ABCA6 (ATP binding cassette subfamily A member 6), Sus scrofa

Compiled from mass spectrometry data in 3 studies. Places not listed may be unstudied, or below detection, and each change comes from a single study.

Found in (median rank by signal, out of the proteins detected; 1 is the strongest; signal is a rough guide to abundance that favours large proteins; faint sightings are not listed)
longissimus dorsi muscle	#2300 of 5100 (1 study)
liver	#2500 of 5600 (1 study)
left atrium	#3600 of 5200 (1 study)
right atrium	#3600 of 5200 (1 study)